**Metabolites in mouse bone marrow-derived macrophages 18 h after ingesting heat-killed E. coli (LC-MS, positive mode)**

Mouse bone marrow-derived macrophages were given heat-killed, uniformly 13C-labelled E. coli at a multiplicity of infection of 25, washed free of uningested bacteria and harvested after 18 hours. Breakdown of the bacteria in phagolysosomes supplies amino acids and carbon to the host cell. Extracts were profiled by reversed-phase LC-MS in positive ion mode.

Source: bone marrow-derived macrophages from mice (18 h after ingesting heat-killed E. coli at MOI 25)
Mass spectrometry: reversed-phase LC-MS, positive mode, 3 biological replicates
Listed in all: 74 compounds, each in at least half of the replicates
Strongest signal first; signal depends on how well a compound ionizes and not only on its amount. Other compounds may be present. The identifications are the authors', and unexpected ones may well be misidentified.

1. Creatine
2. Leucine or Isoleucine
3. Hypoxanthine
4. Valine
5. Choline
6. Methionine
7. Proline
8. Lysine
9. Tyrosine
10. Phenylalanine
11. Arginine
12. Spermidine
13. Glutamic acid
14. Tryptophan
15. Citrulline
16. Nicotinamide
17. Glutamine
18. Cysteine
19. CAR 2:0
20. Threonine
21. 5-Oxoproline
22. Histidine
23. Putrescine
24. Glycine
25. Dimethylglycine
26. N-Acetylornithine
27. Asparagine
28. Methionine sulfoxide
29. Creatinine
30. Cadaverine
31. Hypotaurine
32. Guanine
33. Acetylcholine
34. Aspartic acid
35. Ornithine
36. gamma-Glutamylalanine
37. CMP
38. Adenosine
39. gamma-Glutamyl-gamma-aminobutyric acid
40. Uracil
41. trans-4-Hydroxyproline
42. gamma-Glutamylcysteine
43. gamma-Glutamylputrescine
44. Pyridoxal
45. Cytidine
46. Cytosine
47. Cysteinylglycine
48. CAR 3:0
49. CAR 4:0;OH
50. N-Acetylcitrulline
51. Indolepyruvic acid
52. Allantoic acid
53. S-Adenosylmethionine
54. Guanidoacetic acid
55. 5-Hydroxyisouric acid
56. Spermine
57. Carnosine
58. Glutathione disulfide
59. Dopamine
60. gamma-Glutamylglutamine
61. 6-Hydroxykynurenic acid
62. 3-Methyldioxyindole
63. 4-Acetamidobutanoic acid
64. Guanosine
65. N-Formylkynurenine
66. Indole
67. Thymidine
68. Anthranilic acid
69. Hydroxyisovalerylcarnitine
70. Indoxyl
71. dAMP
72. Pantetheine
73. 5,10-Methenyltetrahydrofolic acid
74. Homocysteine

Creatine, branched-chain amino acids, hypoxanthine and choline give the strongest signals. Cadaverine, a polyamine made mainly by bacterial lysine decarboxylases, is detected and most likely derives from the ingested E. coli.